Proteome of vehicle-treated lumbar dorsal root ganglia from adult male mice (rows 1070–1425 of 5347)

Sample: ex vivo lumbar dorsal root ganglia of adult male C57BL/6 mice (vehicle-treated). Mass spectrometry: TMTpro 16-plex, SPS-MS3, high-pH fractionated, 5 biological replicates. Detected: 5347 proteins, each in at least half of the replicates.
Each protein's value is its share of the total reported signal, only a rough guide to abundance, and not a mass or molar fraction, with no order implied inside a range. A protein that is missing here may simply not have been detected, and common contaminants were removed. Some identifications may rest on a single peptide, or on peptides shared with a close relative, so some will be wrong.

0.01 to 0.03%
• Aatk [Q80YE4]
• Abca9 [Q8K449]
• Abcd3 [P55096]
• Abhd16a [Q9Z1Q2]
• Abhd6 [Q8R2Y0]
• Aco1 [P28271]
• Acox3 [Q9EPL9]
• Acsbg1 [Q99PU5]
• Adam22 [Q9R1V6]
• Adk [P55264]
• Adss2 [P46664]
• Agpat3 [Q9D517]
• Ahcyl1 [Q80SW1]
• Ahsa1 [Q8BK64]
• Aimp1 [P31230]
• Aimp2 [Q8R010]
• Aip [O08915]
• Akr1a1 [Q9JII6]
• Aldh5a1 [Q8BWF0]
• Alyref [O08583]
• Ampd1 [Q3V1D3]
• Ankfy1 [Q810B6]
• Anp32a [O35381]
• Anxa7 [Q07076]
• Ap1g1 [P22892]
• Ap1m1 [P35585]
• Ap3m1 [Q9JKC8]
• Aplp2 [Q06335]
• Apoh [Q01339]
• Apoo [Q9DCZ4]
• Apool [Q78IK4]
• Appl1 [Q8K3H0]
• Arf6 [P62331]
• Arfgef3 [Q3UGY8]
• Arhgef10 [Q8C033]
• Art3 [Q8R2G4]
• Arvcf [P98203]
• Asph [Q8BSY0]
• Atad1 [Q9D5T0]
• Atad3a [Q925I1]
• Atp2b4 [Q6Q477]
• Atp5mc1 [Q9CR84]
• Atp6v0a1 [Q9Z1G4]
• Atp6v1f [Q9D1K2]
• Atxn2l [Q7TQH0]
• Auh [Q9JLZ3]
• Bcap29 [Q61334]
• Bphl [Q8R164]
• Cacybp [Q9CXW3]
• Capza2 [P47754]
• Cc2d1b [Q8BRN9]
• Ccar1 [Q8CH18]
• Cd47 [Q61735]
• Cdc37 [Q61081]
• Cdc42bpa [Q3UU96]
• Cemip2 [Q5FWI3]
• Cep170 [Q6A065]
• Chp1 [P61022]
• Clip1 [Q922J3]
• Clybl [Q8R4N0]
• Cmbl [Q8R1G2]
• Cnpy4 [Q8BQ47]
• Col18a1 [P39061]
• Copg1 [Q9QZE5]
• Copg2 [Q9QXK3]
• Cops4 [O88544]
• Coro1c [Q9WUM4]
• Cox6c [Q9CPQ1]
• Cpne3 [Q8BT60]
• Cpt1b [Q924X2]
• Cse1l [Q9ERK4]
• Csk [P41241]
• Ctps2 [P70303]
• Cyrib [Q921M7]
• Dbnl [Q62418]
• Dbt [P53395]
• Dcps [Q9DAR7]
• Dctn3 [Q9Z0Y1]
• Ddx19a [Q61655]
• Ddx39b [Q9Z1N5]
• Dhcr24 [Q8VCH6]
• Dhx30 [Q99PU8]
• Dhx36 [Q8VHK9]
• Dlat [Q8BMF4]
• Dlst [Q9D2G2]
• Dnaja4 [Q9JMC3]
• Dnajb11 [Q99KV1]
• Dnajc10 [Q9DC23]
• Dnajc5 [P60904]
• Dnm2 [P39054]
• Dnpep [Q9Z2W0]
• Dock5 [B2RY04]
• Dpp3 [Q99KK7]
• Dpp4 [P28843]
• Dpp6 [Q9Z218]
• Dpysl4 [O35098]
• Eef1d [P57776]
• Ehd2 [Q8BH64]
• Eif2a [Q8BJW6]
• Eif4a3 [Q91VC3]
• Eif5b [Q05D44]
• Elp1 [Q7TT37]
• Emc1 [Q8C7X2]
• Entpd1 [P55772]
• Erap1 [Q9EQH2]
• Erc1 [Q99MI1]
• Esd [Q9R0P3]
• Exoc7 [O35250]
• F13a1 [Q8BH61]
• Fabp5 [Q05816]
• Fam136a [Q9CR98]
• Fam177a1 [Q8BR63]
• Fam98b [Q80VD1]
• Fbxo2 [Q80UW2]
• Fdft1 [P53798]
• Fech [P22315]
• Fgg [Q8VCM7]
• Fkbp8 [O35465]
• Flnc [Q8VHX6]
• Fmo1 [P50285]
• Fmo2 [Q8K2I3]
• Fnbp1 [Q80TY0]
• Fnta [Q61239]
• Fstl1 [Q62356]
• G6pdx [Q00612]
• Gap43 [P06837]
• Gas7 [Q60780]
• Get3 [O54984]
• Gjb1 [P28230]
• Gk [Q64516]
• Glrx3 [Q9CQM9]
• Gna11 [P21278]
• Gpi [P06745]
• Grb2 [Q60631]
• Grn [P28798]
• Grpel1 [Q99LP6]
• Grsf1 [Q8C5Q4]
• Gstm1 [P10649]
• Gys1 [Q9Z1E4]
• H1-0 [P10922]
• H2ax [P27661]
• Hgs [Q99LI8]
• Hint1 [P70349]
• Hint3 [Q9CPS6]
• Hnrnpa3 [Q8BG05]
• Hprt1 [P00493]
• Hspa2 [P17156]
• Ide [Q9JHR7]
• Ilf2 [Q9CXY6]
• Ilk [O55222]
• Ilvbl [Q8BU33]
• Iqgap2 [Q3UQ44]
• Itga2 [Q62469]
• Itgb2 [P11835]
• Itgb3 [O54890]
• Itm2b [O89051]
• Kiaa0513 [Q8R0A7]
• Kif2a [P28740]
• Kif3a [P28741]
• Kif3b [Q61771]
• Kpna3 [O35344]
• Lancl1 [O89112]
• Lima1 [Q9ERG0]
• Lipa [Q9Z0M5]
• Lrrc47 [Q505F5]
• Lxn [P70202]
• M6pr [P24668]
• Man2b1 [O09159]
• Map4k4 [P97820]
• Mapk1 [P63085]
• Mapk10 [Q61831]
• Mapre2 [Q8R001]
• Mat2a [Q3THS6]
• Mb [P04247]
• Mecp2 [Q9Z2D6]
• Mesd [Q9ERE7]
• Mia2 [Q91ZV0]
• Micu3 [Q9CTY5]
• Mospd2 [Q9CWP6]
• Mpdz [Q8VBX6]
• Mpp1 [P70290]
• Mrps22 [Q9CXW2]
• Mtarc2 [Q922Q1]
• Mtco2 [P00405]
• Mtmr2 [Q9Z2D1]
• Mybbp1a [Q7TPV4]
• Myh11 [O08638]
• Myl6 [Q60605]
• Myo1e [E9Q634]
• Myo6 [Q64331]
• Myof [Q69ZN7]
• Myoz1 [Q9JK37]
• Naa25 [Q8BWZ3]
• Naca [P70670]
• Nae1 [Q8VBW6]
• Naga [Q9QWR8]
• Nap1l1 [P28656]
• Nars1 [Q8BP47]
• Naxd [Q9CZ42]
• Ndrg3 [Q9QYF9]
• Ndrg4 [Q8BTG7]
• Ndufa11 [Q9D8B4]
• Ndufa5 [Q9CPP6]
• Ndufb11 [O09111]
• Ndufb4 [Q9CQC7]
• Ndufs8 [Q8K3J1]
• Nek9 [Q8K1R7]
• Nemf [Q8CCP0]
• Nfasc [Q810U3]
• Nid2 [O88322]
• Nlrx1 [Q3TL44]
• Nme2 [Q01768]
• Nras [P08556]
• Nufip2 [Q5F2E7]
• Nup155 [Q99P88]
• Nup93 [Q8BJ71]
• Oat [P29758]
• Oga [Q9EQQ9]
• Osbp [Q3B7Z2]
• Osbpl3 [Q9DBS9]
• Osbpl8 [B9EJ86]
• Padi2 [Q08642]
• Palmd [Q9JHU2]
• Parva [Q9EPC1]
• Pcbp1 [P60335]
• Pcyt2 [Q922E4]
• Pdia5 [Q921X9]
• Pdlim5 [Q8CI51]
• Pdxdc1 [Q99K01]
• Pdzd8 [B9EJ80]
• Pea15 [Q62048]
• Pfdn6 [Q03958]
• Pitpnc1 [Q8K4R4]
• Plaa [P27612]
• Plekha4 [Q8VC98]
• Plpbp [Q9Z2Y8]
• Pmpca [Q9DC61]
• Pmpcb [Q9CXT8]
• Pnpla6 [Q3TRM4]
• Pnpt1 [Q8K1R3]
• Ppfia3 [P60469]
• Ppm1l [Q8BHN0]
• Ppp1r7 [Q3UM45]
• Ppp2cb [P62715]
• Ppp3r1 [Q63810]
• Ppp5c [Q60676]
• Ppt1 [O88531]
• Prdx4 [O08807]
• Prkar2a [P12367]
• Prkce [P16054]
• Prkcsh [O08795]
• Prkg1 [P0C605]
• Prmt1 [Q9JIF0]
• Prnp [P04925]
• Prxl2b [Q9DB60]
• Psat1 [Q99K85]
• Psma1 [Q9R1P4]
• Psma3 [O70435]
• Psma5 [Q9Z2U1]
• Psmb5 [O55234]
• Pspc1 [Q8R326]
• Ptbp2 [Q91Z31]
• Ptpn23 [Q6PB44]
• Q91V76 (Ester hydrolase C11orf54 homolog)
• Rab3gap2 [Q8BMG7]
• Rab5a [Q9CQD1]
• Rab5b [P61021]
• Rab8b [P61028]
• Rabgap1 [A2AWA9]
• Rabggta [Q9JHK4]
• Rac1 [P63001]
• Rai14 [Q9EP71]
• Rap2a [Q80ZJ1]
• Rbmxl1 [Q91VM5]
• Rcn1 [Q05186]
• Rdh11 [Q9QYF1]
• Reep1 [Q8BGH4]
• Rheb [Q921J2]
• Rhob [P62746]
• Rhot2 [Q8JZN7]
• Rpl13a [P19253]
• Rpl15 [Q9CZM2]
• Rpl27a [P14115]
• Rplp1 [P47955]
• Rps15 [P62843]
• Rsu1 [Q01730]
• Ruvbl1 [P60122]
• Ruvbl2 [Q9WTM5]
• S100b [P50114]
• Scarb2 [O35114]
• Sec63 [Q8VHE0]
• Sel1l [Q9Z2G6]
• Septin5 [Q9Z2Q6]
• Setd3 [Q91WC0]
• Sf3a3 [Q9D554]
• Sfxn3 [Q91V61]
• Sgpl1 [Q8R0X7]
• Sh3glb2 [Q8R3V5]
• Shmt2 [Q9CZN7]
• Slc1a2 [P43006]
• Slc25a46 [Q9CQS4]
• Slc7a5 [Q9Z127]
• Slk [O54988]
• Snrpd2 [P62317]
• Snta1 [Q61234]
• Snx1 [Q9WV80]
• Snx2 [Q9CWK8]
• Snx5 [Q9D8U8]
• Sptlc1 [O35704]
• Sptlc2 [P97363]
• Srpra [Q9DBG7]
• Srprb [P47758]
• Stat1 [P42225]
• Stk39 [Q9Z1W9]
• Stmn3 [O70166]
• Stub1 [Q9WUD1]
• Stxbp3 [Q60770]
• Sult4a1 [P63046]
• Swap70 [Q6A028]
• Syp [Q62277]
• Sypl2 [O89104]
• Tardbp [Q921F2]
• Tbc1d9b [Q5SVR0]
• Tbl2 [Q9R099]
• Tex2 [Q6ZPJ0]
• Thop1 [Q8C1A5]
• Timm13 [P62075]
• Tm9sf2 [P58021]
• Tm9sf4 [Q8BH24]
• Tmed2 [Q9R0Q3]
• Tmem109 [Q3UBX0]
• Tmod1 [P49813]
• Tmpo [Q61029]
• Tnks1bp1 [P58871]
• Tnnt3 [Q9QZ47]
• Tns3 [Q5SSZ5]
• Tom1l2 [Q5SRX1]
• Tpt1 [P63028]
• Trim36 [Q80WG7]
• Trpv1 [Q704Y3]
• Txn [P10639]
• Txnl1 [Q8CDN6]
• Uaca [Q8CGB3]
• Uba6 [Q8C7R4]
• Ubap2 [Q91VX2]
• Ube2l3 [P68037]
• Vps29 [Q9QZ88]
• Vps53 [Q8CCB4]
• Wars1 [P32921]
• Wdr44 [Q6NVE8]
• Wdr45b [Q9CR39]
• Wfs1 [P56695]
• Wnk1 [P83741]
• Xpo7 [Q9EPK7]
• Yes1 [Q04736]
• Yme1l1 [O88967]